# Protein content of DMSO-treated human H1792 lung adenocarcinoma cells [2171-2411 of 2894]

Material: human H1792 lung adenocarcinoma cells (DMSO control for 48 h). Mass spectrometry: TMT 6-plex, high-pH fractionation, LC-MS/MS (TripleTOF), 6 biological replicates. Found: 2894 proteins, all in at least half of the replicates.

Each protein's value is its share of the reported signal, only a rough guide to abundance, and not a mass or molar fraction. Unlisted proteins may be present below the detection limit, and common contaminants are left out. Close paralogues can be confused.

2171. KRR1: 18 ppm
2172. MDN1: 18 ppm
2173. RFK: 18 ppm
2174. EIF2B3: 18 ppm
2175. CASP3: 18 ppm
2176. DIDO1: 18 ppm
2177. EPDR1: 18 ppm
2178. TYMS: 18 ppm
2179. MRPL47: 18 ppm
2180. TRMT6: 18 ppm
2181. TUBB3: 18 ppm
2182. RRAGC/RRAGD: 18 ppm
2183. PRP4K: 18 ppm
2184. SLC25A11: 18 ppm, detected in 4 of 6
2185. NKRF: 17 ppm, detected in 4 of 6
2186. PPFIBP1: 17 ppm
2187. PSME4: 17 ppm
2188. ASCC2: 17 ppm
2189. TSC22D2: 17 ppm, detected in 4 of 6
2190. RIOX2: 17 ppm
2191. COL12A1: 17 ppm
2192. PARG: 17 ppm
2193. CUTA: 17 ppm
2194. RNF20: 17 ppm
2195. MRPL20: 17 ppm
2196. PLD3: 17 ppm, detected in 4 of 6
2197. ASCC1: 17 ppm
2198. CNOT10: 17 ppm
2199. UBE2G1: 17 ppm
2200. DHX37: 17 ppm, detected in 4 of 6
2201. GMPR2: 17 ppm
2202. GCDH: 17 ppm
2203. RBM22: 17 ppm, detected in 4 of 6
2204. MRPL39: 17 ppm
2205. RBX1: 17 ppm
2206. COPS8: 17 ppm
2207. CCDC47: 17 ppm
2208. BUB1B: 17 ppm, detected in 4 of 6
2209. MOCOS: 17 ppm
2210. GYG1: 17 ppm
2211. CUL4A: 17 ppm, detected in 4 of 6
2212. MRPS34: 17 ppm, detected in 4 of 6
2213. SPC24: 17 ppm
2214. LARP1B: 17 ppm, detected in 4 of 6
2215. PUS1: 17 ppm
2216. PCK2: 17 ppm
2217. JMJD6: 17 ppm
2218. NDUFA10: 17 ppm
2219. POSTN: 17 ppm
2220. DOCK10: 17 ppm
2221. HEATR5B: 17 ppm
2222. COASY: 17 ppm
2223. PAF1: 17 ppm
2224. ASPSCR1: 17 ppm
2225. PRIM2: 17 ppm
2226. SSH3: 17 ppm, detected in 4 of 6
2227. HNRNPLL: 17 ppm
2228. MRPS22: 17 ppm
2229. PDS5B: 16 ppm
2230. NEK7/NEK6: 16 ppm, detected in 4 of 6
2231. RRP1: 16 ppm
2232. GFM2: 16 ppm
2233. CIAO1: 16 ppm
2234. EGFR: 16 ppm
2235. CDC23: 16 ppm
2236. MRPL49: 16 ppm
2237. SRP19: 16 ppm, detected in 4 of 6
2238. KLC2: 16 ppm
2239. PTCD3: 16 ppm, detected in 4 of 6
2240. RAVER1: 16 ppm
2241. PPP1CB: 16 ppm
2242. FKBP9: 16 ppm
2243. ATF1/CREB1: 16 ppm, detected in 4 of 6
2244. GSTM2: 16 ppm
2245. NCOA5: 16 ppm, detected in 4 of 6
2246. NUBPL: 16 ppm
2247. POLA1: 16 ppm, detected in 4 of 6
2248. SERPINE2: 16 ppm, detected in 4 of 6
2249. RFC2: 16 ppm, detected in 4 of 6
2250. WNK1: 16 ppm
2251. PGM2L1: 16 ppm
2252. THOC6: 16 ppm
2253. MTCL2: 16 ppm, detected in 4 of 6
2254. IFI16: 16 ppm
2255. PAK4: 16 ppm, detected in 4 of 6
2256. ERGIC2: 16 ppm, detected in 4 of 6
2257. FAF1: 16 ppm
2258. UBXN7: 16 ppm, detected in 4 of 6
2259. ATG7: 16 ppm, detected in 4 of 6
2260. COIL: 15 ppm
2261. SELENOF: 15 ppm
2262. MAP1A: 15 ppm
2263. RRM2: 15 ppm
2264. ZFP91: 15 ppm
2265. SLC25A24: 15 ppm
2266. ZMIZ1: 15 ppm
2267. SNRPE: 15 ppm
2268. METTL3: 15 ppm, detected in 4 of 6
2269. MTRR: 15 ppm
2270. CNOT11: 15 ppm
2271. DHX29: 15 ppm
2272. IWS1: 15 ppm
2273. DPH2: 15 ppm, detected in 4 of 6
2274. WDR6: 15 ppm, detected in 4 of 6
2275. MTHFS: 15 ppm, detected in 4 of 6
2276. POLDIP2: 15 ppm
2277. STOM: 15 ppm
2278. CASP8: 15 ppm
2279. NGLY1: 15 ppm, detected in 5 of 6
2280. UPF2: 15 ppm
2281. RASA1: 15 ppm
2282. ANAPC4: 15 ppm
2283. DRAP1: 15 ppm
2284. THUMPD1: 15 ppm
2285. GATD3: 15 ppm, detected in 4 of 6
2286. NUP85: 15 ppm
2287. ATP2A2: 15 ppm, detected in 4 of 6
2288. FAM91A1: 15 ppm
2289. PRIM1: 15 ppm, detected in 4 of 6
2290. COPS7B: 15 ppm
2291. QDPR: 15 ppm, detected in 4 of 6
2292. OSBPL9: 15 ppm
2293. VPS4B: 15 ppm
2294. ZC2HC1A: 15 ppm
2295. APOBEC3C: 14 ppm
2296. MAGEB2/MAGEB4/MAGEB10/…: 14 ppm, detected in 4 of 6
2297. POP1: 14 ppm
2298. INTS13: 14 ppm
2299. ARID2: 14 ppm
2300. NUDT19: 14 ppm
2301. TATDN1: 14 ppm
2302. SFSWAP: 14 ppm
2303. CCDC137: 14 ppm
2304. SMARCD2: 14 ppm
2305. FECH: 14 ppm, detected in 4 of 6
2306. PURB: 14 ppm
2307. ANK2: 14 ppm
2308. MNAT1: 14 ppm
2309. HTT: 14 ppm
2310. MEMO1: 14 ppm, detected in 4 of 6
2311. FERMT2: 14 ppm
2312. CLASP1: 14 ppm
2313. CORO7: 14 ppm, detected in 4 of 6
2314. USP48: 14 ppm, detected in 4 of 6
2315. ARHGAP17: 14 ppm
2316. NSMCE3: 14 ppm
2317. GID8: 14 ppm
2318. MYO1E: 14 ppm
2319. VPS16: 14 ppm
2320. ASF1A: 14 ppm, detected in 4 of 6
2321. CHD1L: 14 ppm
2322. VWA8: 14 ppm
2323. ECI2: 13 ppm
2324. NOP10: 13 ppm
2325. RRAS/RRAS2: 13 ppm
2326. STAT6: 13 ppm, detected in 4 of 6
2327. GPATCH4: 13 ppm
2328. HOOK3: 13 ppm
2329. RRP7A: 13 ppm
2330. CNOT6L/CNOT6: 13 ppm, detected in 4 of 6
2331. PRPF38B: 13 ppm
2332. WASHC2A/WASHC2C: 13 ppm
2333. GIPC1: 13 ppm
2334. CDK5: 13 ppm
2335. DHX40: 13 ppm
2336. TRIM33: 13 ppm
2337. SNTB2: 13 ppm
2338. THOC5: 13 ppm
2339. CEP170: 13 ppm, detected in 4 of 6
2340. POLR3B: 13 ppm, detected in 4 of 6
2341. GBF1: 13 ppm
2342. ZNF638: 13 ppm
2343. MMTAG2: 13 ppm
2344. IGF2R: 13 ppm
2345. FRYL: 13 ppm
2346. MTOR: 13 ppm
2347. PTPRF: 13 ppm
2348. ARID1A: 13 ppm, detected in 4 of 6
2349. RPE/RPEL1: 13 ppm, detected in 4 of 6
2350. PPAT: 13 ppm
2351. TAPBP: 13 ppm, detected in 4 of 6
2352. NDUFA5: 13 ppm
2353. RBM15: 13 ppm
2354. MMUT: 13 ppm
2355. SNX5: 13 ppm, detected in 4 of 6
2356. GLUL: 13 ppm
2357. CMAS: 13 ppm
2358. NBAS: 13 ppm, detected in 4 of 6
2359. FBLIM1: 13 ppm
2360. NOTCH2: 12 ppm
2361. RIPOR1: 12 ppm, detected in 4 of 6
2362. ACBD3: 12 ppm
2363. PHF14: 12 ppm, detected in 4 of 6
2364. NOP16: 12 ppm
2365. DDX49: 12 ppm
2366. ESYT1: 12 ppm
2367. MT-CO2: 12 ppm
2368. NELFA: 12 ppm
2369. CDC40: 12 ppm, detected in 4 of 6
2370. CLASP2: 12 ppm
2371. ISCU: 12 ppm, detected in 4 of 6
2372. NIF3L1: 12 ppm
2373. GNAS: 12 ppm, detected in 5 of 6
2374. HECTD3: 12 ppm, detected in 4 of 6
2375. FAM114A1: 12 ppm
2376. ACACA: 12 ppm
2377. NT5DC2: 12 ppm
2378. MED23: 12 ppm
2379. EP400: 12 ppm
2380. PWP1: 12 ppm
2381. ATL3: 12 ppm
2382. WDR3: 12 ppm
2383. GFPT2: 12 ppm
2384. CTIF: 12 ppm
2385. CRELD2: 12 ppm
2386. ANXA10: 12 ppm, detected in 4 of 6
2387. QTRT1: 12 ppm
2388. GALE: 12 ppm
2389. TRAF2: 12 ppm
2390. KYAT3: 12 ppm
2391. SELENBP1: 11 ppm
2392. GPKOW: 11 ppm
2393. SCYL2: 11 ppm
2394. PUS7: 11 ppm, detected in 4 of 6
2395. RNF40: 11 ppm, detected in 4 of 6
2396. EXOSC9: 11 ppm
2397. LUZP1: 11 ppm
2398. MSI2: 11 ppm
2399. ZC3HAV1L: 11 ppm, detected in 4 of 6
2400. SSU72: 11 ppm
2401. RTF2: 11 ppm
2402. APMAP: 11 ppm, detected in 4 of 6
2403. ACSL3: 11 ppm, detected in 4 of 6
2404. DENND4C: 11 ppm
2405. DNAJC17: 11 ppm
2406. MRM3: 11 ppm
2407. PDIA5: 11 ppm, detected in 4 of 6
2408. NDUFS8: 11 ppm, detected in 4 of 6
2409. CGREF1: 11 ppm
2410. GAK: 11 ppm
2411. NHLRC2: 11 ppm